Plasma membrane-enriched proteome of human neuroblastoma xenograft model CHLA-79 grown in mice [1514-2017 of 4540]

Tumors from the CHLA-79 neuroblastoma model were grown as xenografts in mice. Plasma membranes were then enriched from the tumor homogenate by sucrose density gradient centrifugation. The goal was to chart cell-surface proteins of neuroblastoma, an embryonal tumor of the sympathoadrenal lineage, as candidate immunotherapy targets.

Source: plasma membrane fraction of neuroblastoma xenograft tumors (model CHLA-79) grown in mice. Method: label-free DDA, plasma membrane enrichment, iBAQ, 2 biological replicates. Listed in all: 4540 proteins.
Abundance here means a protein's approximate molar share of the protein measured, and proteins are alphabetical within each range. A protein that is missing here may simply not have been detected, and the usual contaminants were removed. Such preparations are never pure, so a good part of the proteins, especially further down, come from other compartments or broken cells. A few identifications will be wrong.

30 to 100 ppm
- AARS1 [known location: cytoplasm and nucleus]
- ABCB11 [known location: apical cell membrane and recycling endosome membrane]
- ABCF1 [known location: cytoplasm and nucleus]
- ABHD17A [known location: cell membrane and endosome membrane]
- ACAA1 [known location: peroxisome]
- ACO2 [known location: mitochondrion]
- ACSL1 [known location: mitochondrion and peroxisome]
- ACSL4 [known location: mitochondrion and peroxisome]
- ACTR1B [known location: cytoplasm and cytoskeleton]
- ACVR2B [known location: cell membrane]
- ADD3 [known location: cytoplasm and cytoskeleton]
- ADRM1 [known location: cytoplasm and nucleus]
- AFG3L2 [known location: mitochondrion]
- AGAP3 [known location: cytoplasm]
- AGPAT4 [known location: endoplasmic reticulum]
- AHNAK [known location: nucleus]
- AIP [known location: cytoplasm]
- AK2 [known location: mitochondrion]
- AK3 [known location: mitochondrion]
- AKAP12 [known location: cytoplasm and cell cortex]
- ALCAM [known location: cell membrane and cell projection]
- ALDH2 [known location: mitochondrion]
- ALDH7A1 [known location: cytoplasm and cytosol]
- AMPD2
- ANKRD46 [known location: membrane]
- ANXA4 [known location: zymogen granule membrane]
- AP1S1 [known location: Golgi and cytoplasmic vesicle membrane]
- AP2A1 [known location: cell membrane and membrane]
- AP3M1 [known location: Golgi and cytoplasmic vesicle membrane]
- APEH [known location: cytoplasm]
- APPL2 [known location: early endosome membrane and nucleus]
- ARHGEF7 [known location: cell junction and focal adhesion]
- ARL6 [known location: cell projection and cilium membrane]
- ARMCX2 [known location: mitochondrion]
- ARPC1B [known location: cytoplasm and cytoskeleton]
- ASS1 [known location: cytoplasm and cytosol]
- ATP11A [known location: cell membrane and early endosome]
- ATP13A3 [known location: recycling endosome membrane and early endosome membrane]
- ATP2B2 [known location: cell membrane and synapse]
- ATP2C1 [known location: Golgi]
- ATP6V0D2
- ATP6V1G2 [known location: melanosome and cytoplasmic vesicle]
- ATP7A [known location: Golgi and cell membrane]
- ATP9A [known location: early endosome membrane and recycling endosome membrane]
- B4GALT4 [known location: Golgi and secreted]
- BAG2
- BAG5
- BCAP29 [known location: endoplasmic reticulum]
- BID [known location: cytoplasm and mitochondrion]
- BLVRA [known location: cytoplasm and cytosol]
- BMPR1A [known location: cell membrane and cell surface]
- BRIX1 [known location: nucleus and nucleolus]
- BSCL2 [known location: endoplasmic reticulum and lipid droplet]
- BUB3 [known location: nucleus and chromosome]
- BUD31 [known location: nucleus]
- BZW2 [known location: cytoplasm]
- C1GALT1 [known location: membrane]
- C1GALT1C1 [known location: membrane]
- CAD [known location: cytoplasm and nucleus]
- CAMLG [known location: endoplasmic reticulum]
- CCDC90B [known location: mitochondrion]
- CD151 [known location: cell membrane]
- CD177 [known location: cell membrane and membrane raft]
- CD63 [known location: cell membrane and lysosome]
- CD74 [known location: cell membrane and endoplasmic reticulum]
- CDKAL1 [known location: endoplasmic reticulum]
- CERS1 [known location: endoplasmic reticulum]
- CHD4 [known location: nucleus and cytoplasm]
- CHIC2 [known location: cell membrane and cytoplasmic vesicle]
- CHMP4A [known location: cytoplasmic vesicle membrane and late endosome membrane]
- CHORDC1
- CKAP5 [known location: cytoplasm and cytoskeleton]
- CLCC1 [known location: endoplasmic reticulum]
- CLCN4 [known location: early endosome membrane and late endosome membrane]
- CLCN7 [known location: lysosome]
- CLINT1 [known location: cytoplasm and perinuclear region]
- CLU [known location: secreted and cytoplasm]
- CMTM6 [known location: cell membrane and early endosome membrane]
- CNBP [known location: nucleus and cytoplasm]
- CNNM2 [known location: cell membrane]
- CNNM4 [known location: cell membrane]
- CNST [known location: cell membrane and Golgi]
- COA1 [known location: mitochondrion]
- COMMD4 [known location: cytoplasm and nucleus]
- COMMD9 [known location: nucleus and cytoplasmic vesicle]
- COPS2 [known location: cytoplasm and nucleus]
- CORO1C [known location: cell membrane and cell projection]
- CORO7 [known location: Golgi and cytoplasmic vesicle]
- COX15 [known location: mitochondrion]
- COX20 [known location: mitochondrion]
- COX6C [known location: mitochondrion]
- CPSF6 [known location: nucleus and nucleoplasm]
- CPT1A [known location: mitochondrion]
- CRELD1 [known location: membrane]
- CRKL
- CSNK2A2 [known location: nucleus and cytoplasm]
- CT45A2/CT45A9/CT45A8/…
- CTSA [known location: lysosome]
- CUL4B [known location: cytoplasm and nucleus]
- CUL5 [known location: nucleus]
- CYRIA [known location: membrane]
- CYRIB [known location: membrane and mitochondrion]
- DAG1 [known location: secreted and extracellular space]
- DBI [known location: endoplasmic reticulum and Golgi]
- DBNL [known location: cytoplasm and cytoskeleton]
- DCUN1D3 [known location: cell membrane and cytoplasm]
- DDB1 [known location: cytoplasm and nucleus]
- DDT/DDTL [known location: cytoplasm]
- DENR [known location: cytoplasm]
- DLL3 [known location: membrane]
- DNAJC10 [known location: endoplasmic reticulum]
- DNAJC19 [known location: mitochondrion]
- DNAJC3 [known location: endoplasmic reticulum]
- DNAJC7 [known location: cytoplasm and nucleus]
- DNM1 [known location: cell membrane and membrane]
- DPP3 [known location: cytoplasm and cytosol]
- DPP7 [known location: lysosome and cytoplasmic vesicle]
- DUSP12 [known location: nucleus and cytoplasm]
- EBAG9 [known location: Golgi]
- ECHS1 [known location: mitochondrion]
- EDC4 [known location: cytoplasm and p-body]
- EEF1E1 [known location: cytoplasm and cytosol]
- EFTUD2 [known location: nucleus]
- EHD1 [known location: recycling endosome membrane and early endosome membrane]
- EI24 [known location: nucleus and cytoplasm]
- EIF1AY [known location: cytoplasm]
- EIF2AK2 [known location: cytoplasm and nucleus]
- EIF3A [known location: cytoplasm]
- EIF3D [known location: cytoplasm]
- EIF3G [known location: cytoplasm and nucleus]
- EIF3H [known location: cytoplasm]
- EIF4A2
- EIF4A3 [known location: nucleus and cytoplasm]
- EIF4G1 [known location: cytoplasm and nucleus]
- ELAPOR1 [known location: cell membrane and late endosome membrane]
- ENO3 [known location: cytoplasm]
- EPB41L1 [known location: cytoplasm and cytoskeleton]
- EPM2AIP1 [known location: endoplasmic reticulum]
- EPN1 [known location: cytoplasm and cell membrane]
- ERAP1 [known location: endoplasmic reticulum]
- ERLIN1 [known location: endoplasmic reticulum]
- ESYT2 [known location: cell membrane and endoplasmic reticulum]
- ETF1 [known location: cytoplasm]
- EXOC4 [known location: midbody and midbody ring]
- EXOSC3 [known location: cytoplasm and nucleus]
- FAIM2 [known location: cell membrane and membrane raft]
- FAM114A2
- FAM171A2 [known location: membrane]
- FAM177A1
- FAM98B [known location: nucleus and cytoplasm]
- FBLN1 [known location: secreted and extracellular space]
- FBXL20 [known location: cytoplasm]
- FDFT1 [known location: endoplasmic reticulum]
- FDPS [known location: cytoplasm]
- FGG [known location: secreted]
- FIBP [known location: nucleus and endomembrane system]
- FKBP3 [known location: nucleus]
- FLRT3 [known location: cell membrane and presynaptic cell membrane]
- FLVCR1 [known location: cell membrane and mitochondrion]
- FMR1NB [known location: membrane]
- FRRS1L [known location: cell membrane and synapse]
- FTSJ3 [known location: nucleus and nucleolus]
- G6PD [known location: cytoplasm and cytosol]
- GADD45GIP1 [known location: mitochondrion and nucleus]
- GALNT16 [known location: Golgi]
- GALNT6 [known location: Golgi]
- GALNT7 [known location: Golgi]
- GAPVD1 [known location: membrane and endosome]
- GARS1 [known location: cytoplasm and cell projection]
- GBF1 [known location: Golgi and endoplasmic reticulum]
- GFPT1
- GFRA2 [known location: cell membrane]
- GGCT
- GGH [known location: secreted and extracellular space]
- GGT7 [known location: membrane]
- GIPC1 [known location: cytoplasm and membrane]
- GLB1L2 [known location: secreted]
- GLRX5 [known location: mitochondrion]
- GLUD1/GLUD2 [known location: mitochondrion and endoplasmic reticulum]
- GNAS [known location: cytoplasmic vesicle and secretory vesicle]
- GNPAT [known location: peroxisome]
- GOLGA5 [known location: Golgi]
- GOSR1 [known location: Golgi]
- GOT1 [known location: cytoplasm]
- GPR89B/GPR89A [known location: Golgi]
- GPRIN1 [known location: cell membrane and cell projection]
- GPS1 [known location: cytoplasm and nucleus]
- GRAMD1A [known location: endoplasmic reticulum and cell membrane]
- GRB2 [known location: nucleus and cytoplasm]
- GSPT1
- GSTM2 [known location: cytoplasm]
- GSTM3 [known location: cytoplasm]
- GTF2I [known location: cytoplasm and nucleus]
- GTPBP4 [known location: nucleus and nucleolus]
- HID1 [known location: cytoplasm and Golgi]
- HIKESHI [known location: cytoplasm and cytosol]
- HINT3 [known location: cytoplasm and nucleus]
- HNRNPC [known location: nucleus]
- HNRNPL [known location: nucleus and nucleoplasm]
- HNRNPR [known location: nucleus and microsome]
- HPCAL4
- HS1BP3
- HSDL1 [known location: mitochondrion]
- HSPA4L [known location: cytoplasm and nucleus]
- HUWE1 [known location: cytoplasm and nucleus]
- HYAL2 [known location: cell membrane]
- HYPK [known location: nucleus and cytoplasm]
- IDH1 [known location: cytoplasm and cytosol]
- IFT25 [known location: cell projection and cilium]
- IGF2BP3 [known location: nucleus and cytoplasm]
- IGF2R [known location: Golgi and endosome membrane]
- IKBIP [known location: endoplasmic reticulum]
- IMPA1 [known location: cytoplasm]
- INPP5A [known location: cell membrane and cell projection]
- ISYNA1 [known location: cytoplasm]
- ITGB5 [known location: cell membrane]
- JAM3 [known location: cell membrane and cell junction]
- JMJD6 [known location: nucleus and nucleoplasm]
- KATNAL2 [known location: cytoplasm and cytoskeleton]
- KDSR [known location: endoplasmic reticulum]
- KIF2A [known location: cytoplasm and cytoskeleton]
- KIF5C [known location: cytoplasm and cytoskeleton]
- KLC1 [known location: cell projection and growth cone]
- KPNA4 [known location: cytoplasm and nucleus]
- LAMC1 [known location: secreted and extracellular space]
- LANCL2 [known location: nucleus and cytoplasm]
- LEMD2 [known location: nucleus and cytoplasm]
- LEPROTL1 [known location: membrane]
- LIN7C [known location: cell membrane and basolateral cell membrane]
- LMF2 [known location: endoplasmic reticulum]
- LMNB1 [known location: nucleus]
- LRRC15 [known location: cell membrane]
- LRRC4B [known location: membrane and presynaptic cell membrane]
- LRRC73
- LRRC8C [known location: cell membrane and endoplasmic reticulum]
- LSG1 [known location: cytoplasm and endoplasmic reticulum]
- LSM4 [known location: nucleus]
- LTA4H [known location: cytoplasm]
- LZTS1 [known location: cytoplasm and cell membrane]
- MAGEC2 [known location: cytoplasm and nucleus]
- MAP1S [known location: nucleus and cytoplasm]
- MAP2 [known location: cytoplasm and cytoskeleton]
- MAPRE2 [known location: cytoplasm and cytoskeleton]
- MARCHF5 [known location: mitochondrion and endoplasmic reticulum]
- MAVS [known location: mitochondrion and peroxisome]
- MCM2 [known location: nucleus and chromosome]
- MCM6 [known location: nucleus and chromosome]
- MFAP2 [known location: secreted and extracellular space]
- MFN1 [known location: mitochondrion and cytoplasm]
- MFN2 [known location: mitochondrion]
- MFSD14A [known location: membrane]
- MGAT2 [known location: Golgi]
- MMP15 [known location: membrane]
- MOSPD2 [known location: endoplasmic reticulum]
- MPP2 [known location: cytoplasm and cytoskeleton]
- MPZL1 [known location: membrane]
- MRI1 [known location: nucleus and cytoplasm]
- MRPL11 [known location: mitochondrion]
- MRPL2 [known location: mitochondrion]
- MRPL44 [known location: mitochondrion]
- MRPL47 [known location: mitochondrion]
- MRPL50 [known location: mitochondrion]
- MT-ND1 [known location: mitochondrion]
- MTCL3 [known location: membrane]
- MTHFD1 [known location: cytoplasm]
- MTX1 [known location: membrane and mitochondrion]
- MYDGF [known location: secreted and endoplasmic reticulum]
- MYG1 [known location: nucleus and nucleoplasm]
- MYO1D [known location: cytoplasm and perikaryon]
- MYOF [known location: cell membrane and nucleus]
- NANS
- NAPG [known location: membrane and Golgi]
- NASP [known location: cytoplasm and nucleus]
- NAXE [known location: mitochondrion and secreted]
- NBAS [known location: cytoplasm and endoplasmic reticulum]
- NCBP2AS2
- NCEH1 [known location: cell membrane and microsome]
- NCKAP1 [known location: cell membrane and cell projection]
- NDUFB5 [known location: mitochondrion]
- NDUFS6 [known location: mitochondrion]
- NECTIN1 [known location: cell membrane and cell junction]
- NELFCD [known location: nucleus]
- NFXL1 [known location: membrane]
- NHERF1 [known location: cytoplasm and apical cell membrane]
- NHERF2 [known location: endomembrane system and nucleus]
- NLGN3 [known location: cell membrane and synapse]
- NPC1 [known location: late endosome membrane and lysosome]
- NPTN [known location: cell membrane and postsynaptic density]
- NRSN2 [known location: membrane]
- NSFL1C [known location: nucleus and Golgi]
- NTMT1 [known location: nucleus]
- NUBP2 [known location: nucleus and cytoplasm]
- NUDC [known location: cytoplasm and cytoskeleton]
- NUP155 [known location: nucleus and nuclear pore complex]
- NUP205 [known location: nucleus and nuclear pore complex]
- NUP210 [known location: nucleus and nuclear pore complex]
- NUTF2 [known location: cytoplasm and cytosol]
- OCIAD2 [known location: endosome and mitochondrion]
- ORAI1 [known location: cell membrane and basolateral cell membrane]
- P4HA1 [known location: endoplasmic reticulum]
- PA2G4 [known location: cytoplasm and nucleus]
- PAFAH1B1 [known location: cytoplasm and cytoskeleton]
- PARP16 [known location: endoplasmic reticulum]
- PCDH1 [known location: cell junction and cell membrane]
- PCOLCE [known location: secreted]
- PDE2A [known location: cell membrane and mitochondrion]
- PDF [known location: mitochondrion]
- PEX11B [known location: peroxisome]
- PEX14 [known location: peroxisome]
- PFAS [known location: cytoplasm]
- PFN2 [known location: cytoplasm and cytoskeleton]
- PGAM2
- PGAP4 [known location: Golgi]
- PGLS [known location: cytoplasm]
- PHOX2A [known location: nucleus]
- PHPT1 [known location: cytoplasm]
- PLAA [known location: nucleus and cytoplasm]
- PLAT [known location: secreted and extracellular space]
- PLEKHA6
- PLPP6 [known location: endoplasmic reticulum and nucleus]
- PLXNA1 [known location: cell membrane]
- PMVK [known location: cytoplasm and cytosol]
- PNKD [known location: cell membrane and mitochondrion]
- POGLUT1 [known location: endoplasmic reticulum]
- PPAT
- PPIL1 [known location: nucleus]
- PPM1L [known location: membrane]
- PPME1
- PPP1CC [known location: cytoplasm and nucleus]
- PPP2R2A
- PPP2R5D [known location: cytoplasm and nucleus]
- PRCP [known location: lysosome]
- PREP [known location: cytoplasm]
- PRKACA [known location: cytoplasm and cell membrane]
- PRKAG1
- PRKAR1A [known location: cell membrane]
- PRMT5 [known location: cytoplasm and nucleus]
- PRPSAP1
- PRRC1 [known location: Golgi and cytoplasm]
- PSMB6 [known location: cytoplasm and nucleus]
- PSMB7 [known location: cytoplasm and nucleus]
- PSMD14
- PSMD3
- PSMD4
- PSMD5
- PTDSS2 [known location: endoplasmic reticulum]
- PTPA [known location: cytoplasm and nucleus]
- PTPN11 [known location: cytoplasm and nucleus]
- PTPRA [known location: cell membrane and cell junction]
- PTPRS [known location: cell membrane and cell projection]
- PXDN [known location: secreted and extracellular space]
- RAB11FIP2 [known location: cell projection and phagocytic cup]
- RAB13 [known location: cell membrane and cytoplasmic vesicle membrane]
- RAB33B [known location: Golgi and preautophagosomal structure membrane]
- RAB3C [known location: cell membrane]
- RAB3GAP2 [known location: cytoplasm and endoplasmic reticulum]
- RAB5B [known location: cell membrane and early endosome membrane]
- RABGAP1 [known location: cytoplasm and cytosol]
- RAP1GDS1 [known location: cytoplasm and cytosol]
- RAP2B [known location: recycling endosome membrane]
- RBBP7 [known location: nucleus]
- RBM3 [known location: nucleus and cytoplasm]
- RBM39 [known location: nucleus]
- RCC2 [known location: nucleus and nucleolus]
- RETREG3 [known location: endoplasmic reticulum]
- RMND1 [known location: mitochondrion]
- RNF121 [known location: endoplasmic reticulum]
- RNF5 [known location: cell membrane and mitochondrion]
- ROR2 [known location: cell membrane]
- RP2 [known location: cell membrane and cell projection]
- RPL37A [known location: cytoplasm]
- RPRD1A [known location: nucleus]
- RPRD1B [known location: nucleus]
- RPS3A [known location: cytoplasm and nucleus]
- RRBP1 [known location: endoplasmic reticulum]
- RTCB [known location: nucleus and cytoplasm]
- SAR1A [known location: endoplasmic reticulum and Golgi]
- SAR1B [known location: endoplasmic reticulum and Golgi]
- SARM1 [known location: cytoplasm and cell projection]
- SCPEP1 [known location: secreted]
- SEC61A2 [known location: endoplasmic reticulum]
- SEC62 [known location: endoplasmic reticulum]
- SELENOT [known location: endoplasmic reticulum]
- SERINC1 [known location: endoplasmic reticulum]
- SERPINE2 [known location: secreted and extracellular space]
- SEZ6 [known location: cell membrane]
- SF3B3 [known location: nucleus]
- SGTA [known location: cytoplasm and nucleus]
- SH2D3C [known location: cytoplasm and cell membrane]
- SH3BGRL [known location: cytoplasm and cytosol]
- SH3GLB2 [known location: cytoplasm]
- SLC10A4 [known location: cell membrane]
- SLC12A9 [known location: cell membrane and lysosome]
- SLC18A1 [known location: cytoplasmic vesicle and secretory vesicle membrane]
- SLC18A2 [known location: cytoplasmic vesicle and secretory vesicle]
- SLC19A1 [known location: cell membrane and apical cell membrane]
- SLC25A24 [known location: mitochondrion]
- SLC26A2 [known location: cell membrane and apical cell membrane]
- SLC29A1 [known location: basolateral cell membrane and apical cell membrane]
- SLC29A3 [known location: lysosome and late endosome membrane]
- SLC30A5 [known location: Golgi and cytoplasmic vesicle]
- SLC30A9 [known location: mitochondrion and nucleus]
- SLC33A1 [known location: endoplasmic reticulum]
- SLC35F6 [known location: mitochondrion and lysosome]
- SLC36A1 [known location: cell membrane and apical cell membrane]
- SLC38A2 [known location: cell membrane]
- SLC39A6 [known location: cell membrane and cell projection]
- SLC39A7 [known location: endoplasmic reticulum and Golgi]
- SLC39A9 [known location: Golgi and cell membrane]
- SLC4A1 [known location: cell membrane and basolateral cell membrane]
- SLC5A3 [known location: apical cell membrane and basolateral cell membrane]
- SLC6A19 [known location: cell membrane and apical cell membrane]
- SLC8A1 [known location: cell membrane]
- SLIRP [known location: mitochondrion and nucleus]
- SMARCC2 [known location: nucleus]
- SMNDC1 [known location: nucleus and cajal body]
- SMS
- SNAP23 [known location: cell membrane and synapse]
- SNRNP200 [known location: nucleus]
- SNRPA1 [known location: nucleus]
- SNRPF [known location: cytoplasm and cytosol]
- SNU13 [known location: nucleus and nucleolus]
- SNX2 [known location: early endosome membrane and cell projection]
- SNX5 [known location: endosome and early endosome]
- SOAT1 [known location: endoplasmic reticulum]
- SPPL3 [known location: endoplasmic reticulum and Golgi]
- SPRY4 [known location: cytoplasm and cell projection]
- SPTB [known location: cytoplasm and cytoskeleton]
- SRC [known location: cell membrane and mitochondrion]
- SRM
- SRP54 [known location: nucleus and cytoplasm]
- SRP68 [known location: cytoplasm and nucleus]
- SRSF11 [known location: nucleus]
- SSRP1 [known location: nucleus and nucleolus]
- STAT3 [known location: cytoplasm and nucleus]
- STK24 [known location: cytoplasm and nucleus]
- STMN2 [known location: cytoplasm and perinuclear region]
- STMN3 [known location: Golgi and cell projection]
- STOM [known location: cell membrane and cytoplasm]
- SUMO1 [known location: nucleus and cytoplasm]
- SUPT16H [known location: nucleus and chromosome]
- SURF1 [known location: mitochondrion]
- SYPL1 [known location: cytoplasmic vesicle membrane and melanosome]
- TANC2 [known location: cell projection and dendritic spine]
- TAX1BP3 [known location: cytoplasm and nucleus]
- TBCA [known location: cytoplasm and cytoskeleton]
- TBCB [known location: cytoplasm and cytoskeleton]
- TBCC [known location: cytoplasm]
- TBCD [known location: cell junction and tight junction]
- TBL1XR1 [known location: nucleus]
- TGFBR1 [known location: cell membrane and cell junction]
- TIMM44 [known location: mitochondrion]
- TIMM9 [known location: mitochondrion]
- TIMMDC1 [known location: mitochondrion]
- TIMP2 [known location: secreted]
- TIPRL [known location: cytoplasm]
- TMCO1 [known location: endoplasmic reticulum and Golgi]
- TMEM245 [known location: membrane]
- TMEM30A [known location: membrane and cell membrane]
- TMEM41A [known location: membrane]
- TMEM68 [known location: endoplasmic reticulum]
- TMEM70 [known location: mitochondrion]
- TNFRSF10B [known location: membrane]
- TNPO1 [known location: cytoplasm and nucleus]
- TNPO2 [known location: cytoplasm and nucleus]
- TNPO3 [known location: nucleus and cytoplasm]
- TOMM7 [known location: mitochondrion]
- TPD52
- TRAPPC12 [known location: endoplasmic reticulum and nucleus]
- TRMT112 [known location: nucleus and nucleoplasm]
- TRPV2 [known location: cell membrane and cytoplasm]
- TSNAX [known location: cytoplasm and perinuclear region]
- TSPAN18 [known location: membrane]
- TSPYL5
- TTLL12 [known location: cytoplasm and midbody]
- TTYH3 [known location: cell membrane]
- TXNRD1 [known location: cytoplasm and nucleus]
- U2AF1 [known location: nucleus]
- U2AF2 [known location: nucleus]
- UBA6
- UBE2J2 [known location: endoplasmic reticulum]
- UBE2O [known location: cytoplasm and nucleus]
- UBE2Q1 [known location: nucleus and cell projection]
- UCHL5 [known location: cytoplasm and nucleus]
- UCK2
- UGCG [known location: Golgi]
- UGP2 [known location: cytoplasm]
- UNC119B [known location: cell projection and cilium]
- UNC13D [known location: cytoplasm and membrane]
- UQCC2 [known location: mitochondrion]
- USP7 [known location: nucleus and cytoplasm]
- VAC14 [known location: endosome membrane and microsome membrane]
- VARS1
- VPS26A [known location: cytoplasm and endosome membrane]
- VPS4B [known location: late endosome membrane]
- VSNL1
- VWA5B2
- WDR12 [known location: nucleus and nucleolus]
- WDR82 [known location: nucleus and chromosome]
- WFS1 [known location: endoplasmic reticulum and cytoplasmic vesicle]
- YIF1A [known location: endoplasmic reticulum and Golgi]
- YME1L1 [known location: mitochondrion]
- ZDHHC13 [known location: Golgi and cytoplasmic vesicle membrane]
- ZFPL1 [known location: Golgi]